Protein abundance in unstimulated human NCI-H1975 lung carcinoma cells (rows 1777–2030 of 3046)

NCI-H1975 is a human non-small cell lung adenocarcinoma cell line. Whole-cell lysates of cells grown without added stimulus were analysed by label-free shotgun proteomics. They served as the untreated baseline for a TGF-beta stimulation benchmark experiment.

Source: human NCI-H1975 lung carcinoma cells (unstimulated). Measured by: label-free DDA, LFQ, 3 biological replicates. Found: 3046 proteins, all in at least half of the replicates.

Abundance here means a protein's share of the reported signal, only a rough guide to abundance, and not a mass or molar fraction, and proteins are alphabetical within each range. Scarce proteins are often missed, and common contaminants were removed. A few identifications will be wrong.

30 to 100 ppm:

| gene | accession | description |
| --- | --- | --- |
| AACS | Q86V21 | Acetoacetyl-CoA synthetase |
| AASDHPPT | Q9NRN7 | L-aminoadipate-semialdehyde dehydrogenase-phosphopantetheinyl transferase |
| ABCD3 | P28288 | ATP-binding cassette sub-family D member 3 |
| ALAD | P13716 | Delta-aminolevulinic acid dehydratase |
| ARL3 | P36405 | ADP-ribosylation factor-like protein 3 |
| ARPC5 | O15511 | Actin-related protein 2/3 complex subunit 5 |
| ATP5MF | P56134 | ATP synthase F(0) complex subunit f, mitochondrial |
| CDV3 | Q9UKY7 | Protein CDV3 homolog |
| CEBPZ | Q03701 | CCAAT/enhancer-binding protein zeta |
| CHMP2A | O43633 | Charged multivesicular body protein 2a |
| COPS4 | Q9BT78 | COP9 signalosome complex subunit 4 |
| COPZ1 | P61923 | Coatomer subunit zeta-1 |
| CRIP2 | P52943 | Cysteine-rich protein 2 |
| CUL2 | Q13617 | Cullin-2 |
| DDRGK1 | Q96HY6 | DDRGK domain-containing protein 1 |
| DDX54 | Q8TDD1 | ATP-dependent RNA helicase DDX54 |
| DNAJC11 | Q9NVH1 | DnaJ homolog subfamily C member 11 |
| EXOC1 | Q9NV70 | Exocyst complex component 1 |
| EXOSC4 | Q9NPD3 | Exosome complex component RRP41 |
| FAHD2A/FAHD2B | Q96GK7 | Oxaloacetate tautomerase FAHD2A, mitochondrial |
| FIP1L1 | Q6UN15 | Pre-mRNA 3'-end-processing factor FIP1 |
| FKBP15 | Q5T1M5 | FK506-binding protein 15 |
| GCA | P28676 | Grancalcin |
| GLB1 | P16278 | Beta-galactosidase |
| GNS | P15586 | N-acetylglucosamine-6-sulfatase |
| GOLGA5 | Q8TBA6 | Golgin subfamily A member 5 |
| GPS1 | Q13098 | COP9 signalosome complex subunit 1 |
| GRB2 | P62993 | Growth factor receptor-bound protein 2 |
| HERC4 | Q5GLZ8 | Probable E3 ubiquitin-protein ligase HERC4 |
| HTRA1 | Q92743 | Serine protease HTRA1 |
| IRF2BPL | Q9H1B7 | Probable E3 ubiquitin-protein ligase IRF2BPL |
| ITPR3 | Q14573 | Inositol 1,4,5-trisphosphate-gated calcium channel ITPR3 |
| KIF4A | O95239 | Chromosome-associated kinesin KIF4A |
| LAD1 | O00515 | Ladinin-1 |
| LNPEP | Q9UIQ6 | Leucyl-cystinyl aminopeptidase |
| LYAR | Q9NX58 | Cell growth-regulating nucleolar protein |
| MACF1 | Q9UPN3 | Microtubule-actin cross-linking factor 1, isoforms 1/2/3/4/5 |
| METAP1 | P53582 | Methionine aminopeptidase 1 |
| MRPL15 | Q9P015 | Large ribosomal subunit protein uL15m |
| MRPL3 | P09001 | Large ribosomal subunit protein uL3m |
| MTCH1 | Q9NZJ7 | Mitochondrial carrier homolog 1 |
| MTHFD1L | Q6UB35 | Monofunctional C1-tetrahydrofolate synthase, mitochondrial |
| MYO1D | O94832 | Unconventional myosin-Id |
| NDUFA8 | P51970 | NADH dehydrogenase [ubiquinone] 1 alpha subcomplex subunit 8 |
| NELFE | P18615 | Negative elongation factor E |
| NT5DC1 | Q5TFE4 | 5'-nucleotidase domain-containing protein 1 |
| NXF1 | Q9UBU9 | Nuclear RNA export factor 1 |
| OCIAD2 | Q56VL3 | OCIA domain-containing protein 2 |
| OGT | O15294 | UDP-N-acetylglucosamine--peptide N-acetylglucosaminyltransferase 110 kDa subunit |
| OSGEP | Q9NPF4 | tRNA N6-adenosine threonylcarbamoyltransferase |
| OSTF1 | Q92882 | Osteoclast-stimulating factor 1 |
| PLRG1 | O43660 | Pleiotropic regulator 1 |
| PPA2 | Q9H2U2 | Inorganic pyrophosphatase 2, mitochondrial |
| PPAN | Q9NQ55 | Suppressor of SWI4 1 homolog |
| PPM1A | P35813 | Protein phosphatase 1A |
| PPP4R2 | Q9NY27 | Serine/threonine-protein phosphatase 4 regulatory subunit 2 |
| PRP4K | Q13523 | Serine/threonine-protein kinase PRP4 homolog |
| PRPSAP1 | Q14558 | Phosphoribosyl pyrophosphate synthase-associated protein 1 |
| PSMD10 | O75832 | 26S proteasome non-ATPase regulatory subunit 10 |
| PUS7 | Q96PZ0 | Pseudouridylate synthase 7 homolog |
| QNG1 | Q5T6V5 | Queuosine 5'-phosphate N-glycosylase/hydrolase |
| RAB3D | O95716 | Ras-related protein Rab-3D |
| RAB43 | Q86YS6 | Ras-related protein Rab-43 |
| RBM17 | Q96I25 | Splicing factor 45 |
| RBM28 | Q9NW13 | RNA-binding protein 28 |
| RELA | Q04206 | Transcription factor p65 |
| RER1 | O15258 | Protein RER1 |
| RPL38 | P63173 | Large ribosomal subunit protein eL38 |
| RRM1 | P23921 | Ribonucleoside-diphosphate reductase large subunit |
| RTCA | O00442 | RNA 3'-terminal phosphate cyclase |
| SAP18 | O00422 | Histone deacetylase complex subunit SAP18 |
| SAR1B | Q9Y6B6 | Small COPII coat GTPase SAR1B |
| SCAMP1 | O15126 | Secretory carrier-associated membrane protein 1 |
| SEH1L | Q96EE3 | Nucleoporin SEH1 |
| SLC16A3 | O15427 | Monocarboxylate transporter 4 |
| SNTB2 | Q13425 | Beta-2-syntrophin |
| SNX5 | Q9Y5X3 | Sorting nexin-5 |
| SP100 | P23497 | Nuclear autoantigen Sp-100 |
| SPECC1L | Q69YQ0 | Cytospin-A |
| STAG2 | Q8N3U4 | Cohesin subunit SA-2 |
| STRN3 | Q13033 | Striatin-3 |
| SYNJ2BP | P57105 | Synaptojanin-2-binding protein |
| TAP1 | Q03518 | Antigen peptide transporter 1 |
| TARS2 | Q9BW92 | Threonine--tRNA ligase, mitochondrial |
| THUMPD3 | Q9BV44 | tRNA (guanine(6)-N(2))-methyltransferase THUMP3 |
| TMEM14C | Q9P0S9 | Transmembrane protein 14C |
| TRA2A | Q13595 | Transformer-2 protein homolog alpha |
| TUBA1A/TUBA3D/TUBA3C/… | Q71U36 | Tubulin alpha-1A chain |
| UBE2D3 | P61077 | Ubiquitin-conjugating enzyme E2 D3 |
| UBE2I | P63279 | SUMO-conjugating enzyme UBC9 |
| UBE3C | Q15386 | Ubiquitin-protein ligase E3C |
| UBLCP1 | Q8WVY7 | Ubiquitin-like domain-containing CTD phosphatase 1 |
| UCHL3 | P15374 | Ubiquitin carboxyl-terminal hydrolase isozyme L3 |
| UCHL5 | Q9Y5K5 | Ubiquitin carboxyl-terminal hydrolase isozyme L5 |
| VPS52 | Q8N1B4 | Vacuolar protein sorting-associated protein 52 homolog |
| YTHDF3 | Q7Z739 | YTH domain-containing family protein 3 |
| ZC3H18 | Q86VM9 | Zinc finger CCCH domain-containing protein 18 |
| ZNF320/ZNF845/ZNF679/… | A2RRD8 | Zinc finger protein 320 |

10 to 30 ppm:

| gene name | accession | protein |
| --- | --- | --- |
| ABR | Q12979 | Active breakpoint cluster region-related protein |
| ACOT13 | Q9NPJ3 | Acyl-coenzyme A thioesterase 13 |
| ACOX1 | Q15067 | Peroxisomal acyl-coenzyme A oxidase 1 |
| ACTR1B | P42025 | Beta-centractin |
| AGL | P35573 | Glycogen debranching enzyme |
| AKAP8L | Q9ULX6 | A-kinase anchor protein 8-like |
| ANKFY1 | Q9P2R3 | Rabankyrin-5 |
| ANP32E | Q9BTT0 | Acidic leucine-rich nuclear phosphoprotein 32 family member E |
| AP2S1 | P53680 | AP-2 complex subunit sigma |
| AP3S1 | Q92572 | AP-3 complex subunit sigma-1 |
| ARRB1 | P49407 | Beta-arrestin-1 |
| ASAH1 | Q13510 | Acid ceramidase |
| ATP1B1 | P05026 | Sodium/potassium-transporting ATPase subunit beta-1 |
| ATP6V1H | Q9UI12 | V-type proton ATPase subunit H |
| AVL9 | Q8NBF6 | Late secretory pathway protein AVL9 homolog |
| BAIAP2 | Q9UQB8 | BAR/IMD domain-containing adapter protein 2 |
| BASP1 | P80723 | Brain acid soluble protein 1 |
| BCAR1 | P56945 | Breast cancer anti-estrogen resistance protein 1 |
| BTF3L4 | Q96K17 | Transcription factor BTF3 homolog 4 |
| CAP2 | P40123 | Adenylyl cyclase-associated protein 2 |
| CDK11A/CDK11B | Q9UQ88 | Cyclin-dependent kinase 11A |
| CLPTM1 | O96005 | Putative lipid scramblase CLPTM1 |
| CLTA | P09496 | Clathrin light chain A |
| CRK | P46108 | Adapter molecule crk |
| CTBP1 | Q13363 | C-terminal-binding protein 1 |
| CTSC | P53634 | Dipeptidyl peptidase 1 |
| CTSZ | Q9UBR2 | Cathepsin Z |
| CWF19L1 | Q69YN2 | CWF19-like protein 1 |
| CYC1 | P08574 | Cytochrome c1, heme protein, mitochondrial |
| CZIB | Q9NWV4 | CXXC motif containing zinc binding protein |
| DCBLD2 | Q96PD2 | Discoidin, CUB and LCCL domain-containing protein 2 |
| DCPS | Q96C86 | m7GpppX diphosphatase |
| DDX19B | Q9UMR2 | ATP-dependent RNA helicase DDX19B |
| DDX50 | Q9BQ39 | ATP-dependent RNA helicase DDX50 |
| DHPS | P49366 | Deoxyhypusine synthase |
| DIDO1 | Q9BTC0 | Death-inducer obliterator 1 |
| DUSP3 | P51452 | Dual specificity protein phosphatase 3 |
| EEFSEC | P57772 | Selenocysteine-specific elongation factor |
| ELMO3 | Q96BJ8 | Engulfment and cell motility protein 3 |
| EPHB4 | P54760 | Ephrin type-B receptor 4 |
| EVPL | Q92817 | Envoplakin |
| EXOC4 | Q96A65 | Exocyst complex component 4 |
| EXOC8 | Q8IYI6 | Exocyst complex component 8 |
| FAM98B | Q52LJ0 | Protein FAM98B |
| FLAD1 | Q8NFF5 | FAD synthase |
| FLOT2 | Q14254 | Flotillin-2 |
| GATAD2A | Q86YP4 | Transcriptional repressor p66-alpha |
| GATM | P50440 | Glycine amidinotransferase, mitochondrial |
| GCLC | P48506 | Glutamate--cysteine ligase catalytic subunit |
| GNPNAT1 | Q96EK6 | Glucosamine 6-phosphate N-acetyltransferase |
| GRK2 | P25098 | Beta-adrenergic receptor kinase 1 |
| GSTZ1 | O43708 | Maleylacetoacetate isomerase |
| GTF2E1 | P29083 | General transcription factor IIE subunit 1 |
| GYG1 | P46976 | Glycogenin-1 |
| HEBP2 | Q9Y5Z4 | Heme-binding protein 2 |
| HGS | O14964 | Hepatocyte growth factor-regulated tyrosine kinase substrate |
| HLTF | Q14527 | Helicase-like transcription factor |
| HMBS | P08397 | Porphobilinogen deaminase |
| HSD17B11 | Q8NBQ5 | Estradiol 17-beta-dehydrogenase 11 |
| IFI35 | P80217 | Interferon-induced 35 kDa protein |
| IGF2R | P11717 | Cation-independent mannose-6-phosphate receptor |
| KRI1 | Q8N9T8 | Protein KRI1 homolog |
| LACTB | P83111 | Serine beta-lactamase-like protein LACTB, mitochondrial |
| LAMTOR3 | Q9UHA4 | Ragulator complex protein LAMTOR3 |
| LAS1L | Q9Y4W2 | Ribosomal biogenesis protein LAS1L |
| MAOA | P21397 | Amine oxidase [flavin-containing] A |
| MAP1LC3B/MAP1LC3B2/MAP1LC3A | Q9GZQ8 | Microtubule-associated protein 1 light chain 3 beta |
| MAP4K4 | O95819 | Mitogen-activated protein kinase kinase kinase kinase 4 |
| MCAM | P43121 | Cell surface glycoprotein MUC18 |
| MLF2 | Q15773 | Myeloid leukemia factor 2 |
| MPHOSPH10 | O00566 | U3 small nucleolar ribonucleoprotein protein MPP10 |
| MPI | P34949 | Mannose-6-phosphate isomerase |
| MRPL45 | Q9BRJ2 | Large ribosomal subunit protein mL45 |
| MRPL9 | Q9BYD2 | Large ribosomal subunit protein bL9m |
| MRPS9 | P82933 | Small ribosomal subunit protein uS9m |
| MTX1 | Q13505 | Metaxin-1 |
| NAXE | Q8NCW5 | NAD(P)H-hydrate epimerase |
| NDUFS8 | O00217 | NADH dehydrogenase [ubiquinone] iron-sulfur protein 8, mitochondrial |
| NHLRC2 | Q8NBF2 | NHL repeat-containing protein 2 |
| NIFK | Q9BYG3 | MKI67 FHA domain-interacting nucleolar phosphoprotein |
| NIP7 | Q9Y221 | 60S ribosome subunit biogenesis protein NIP7 homolog |
| NKRF | O15226 | NF-kappa-B-repressing factor |
| NLE1 | Q9NVX2 | Notchless protein homolog 1 |
| NOL9 | Q5SY16 | Polynucleotide 5'-hydroxyl-kinase NOL9 |
| NUCB2 | P80303 | Nucleobindin-2 |
| NUDT1 | P36639 | Oxidized purine nucleoside triphosphate hydrolase |
| NUFIP2 | Q7Z417 | FMR1-interacting protein NUFIP2 |
| NUP107 | P57740 | Nuclear pore complex protein Nup107 |
| NUP160 | Q12769 | Nuclear pore complex protein Nup160 |
| NUP43 | Q8NFH3 | Nucleoporin Nup43 |
| NUP54 | Q7Z3B4 | Nucleoporin p54 |
| PCNP | Q8WW12 | PEST proteolytic signal-containing nuclear protein |
| PCYT2 | Q99447 | Ethanolamine-phosphate cytidylyltransferase |
| PELO | Q9BRX2 | Protein pelota homolog |
| PHPT1 | Q9NRX4 | 14 kDa phosphohistidine phosphatase |
| PITPNA | Q00169 | Phosphatidylinositol transfer protein alpha isoform |
| PLPBP | O94903 | Pyridoxal phosphate homeostasis protein |
| PLXNB2 | O15031 | Plexin-B2 |
| PNPO | Q9NVS9 | Pyridoxine-5'-phosphate oxidase |
| PPP1R10 | Q96QC0 | Serine/threonine-protein phosphatase 1 regulatory subunit 10 |
| PPP4C | P60510 | Serine/threonine-protein phosphatase 4 catalytic subunit |
| PPP4R1 | Q8TF05 | Serine/threonine-protein phosphatase 4 regulatory subunit 1 |
| PPP4R3A | Q6IN85 | Serine/threonine-protein phosphatase 4 regulatory subunit 3A |
| PREB | Q9HCU5 | Guanine nucleotide-exchange factor SEC12 |
| PRKAA1 | Q13131 | 5'-AMP-activated protein kinase catalytic subunit alpha-1 |
| PRKACA | P17612 | cAMP-dependent protein kinase catalytic subunit alpha |
| PRKAR1B | P31321 | cAMP-dependent protein kinase type I-beta regulatory subunit |
| PRKCA | P17252 | Protein kinase C alpha type |
| PROCR | Q9UNN8 | Endothelial protein C receptor |
| PSMB9 | P28065 | Proteasome subunit beta type-9 |
| PSMF1 | Q92530 | Proteasome inhibitor PI31 subunit |
| QDPR | P09417 | Dihydropteridine reductase |
| RAB18 | Q9NP72 | Ras-related protein Rab-18 |
| RAB34 | Q9BZG1 | Ras-related protein Rab-34 |
| RAB35 | Q15286 | Ras-related protein Rab-35 |
| RAD21 | O60216 | Double-strand-break repair protein rad21 homolog |
| RHOT2 | Q8IXI1 | Mitochondrial Rho GTPase 2 |
| RPP30 | P78346 | Ribonuclease P protein subunit p30 |
| RPS6KA1 | Q15418 | Ribosomal protein S6 kinase alpha-1 |
| SAMHD1 | Q9Y3Z3 | Deoxynucleoside triphosphate triphosphohydrolase SAMHD1 |
| SDHB | P21912 | Succinate dehydrogenase [ubiquinone] iron-sulfur subunit, mitochondrial |
| SEC14L2 | O76054 | SEC14-like protein 2 |
| SEC62 | Q99442 | Translocation protein SEC62 |
| SEL1L | Q9UBV2 | Protein sel-1 homolog 1 |
| SEPHS1 | P49903 | Selenide, water dikinase 1 |
| SH3GLB1 | Q9Y371 | Endophilin-B1 |
| SKIC2 | Q15477 | Superkiller complex protein 2 |
| SLC25A10 | Q9UBX3 | Mitochondrial dicarboxylate carrier |
| SLC4A1AP | Q9BWU0 | Kanadaptin |
| SNX3 | O60493 | Sorting nexin-3 |
| SPTLC2 | O15270 | Serine palmitoyltransferase 2 |
| SRSF9 | Q13242 | Serine/arginine-rich splicing factor 9 |
| STAM | Q92783 | Signal transducing adapter molecule 1 |
| STIM1 | Q13586 | Stromal interaction molecule 1 |
| SUCLA2 | Q9P2R7 | Succinate--CoA ligase [ADP-forming] subunit beta, mitochondrial |
| SUPV3L1 | Q8IYB8 | ATP-dependent RNA helicase SUPV3L1, mitochondrial |
| SWAP70 | Q9UH65 | Switch-associated protein 70 |
| TCEA1 | P23193 | Transcription elongation factor A protein 1 |
| THUMPD1 | Q9NXG2 | THUMP domain-containing protein 1 |
| TIAL1 | Q01085 | Nucleolysin TIAR |
| TMEM165 | Q9HC07 | Putative divalent cation/proton antiporter TMEM165 |
| TMEM70 | Q9BUB7 | Transmembrane protein 70, mitochondrial |
| TNPO2 | O14787 | Transportin-2 |
| TOLLIP | Q9H0E2 | Toll-interacting protein |
| TP53RK | Q96S44 | EKC/KEOPS complex subunit TP53RK |
| TRMT6 | Q9UJA5 | tRNA (adenine(58)-N(1))-methyltransferase non-catalytic subunit TRM6 |
| TRMT61A | Q96FX7 | tRNA (adenine(58)-N(1))-methyltransferase catalytic subunit TRMT61A |
| TTC1 | Q99614 | Tetratricopeptide repeat protein 1 |
| VRK1 | Q99986 | Serine/threonine-protein kinase VRK1 |
| WDR44 | Q5JSH3 | WD repeat-containing protein 44 |
| WDR75 | Q8IWA0 | WD repeat-containing protein 75 |
| XRCC1 | P18887 | DNA repair protein XRCC1 |
| YLPM1 | P49750 | YLP motif-containing protein 1 |
| YTHDF2 | Q9Y5A9 | YTH domain-containing family protein 2 |
| ZMPSTE24 | O75844 | CAAX prenyl protease 1 homolog |
| ZNF207 | O43670 | BUB3-interacting and GLEBS motif-containing protein ZNF207 |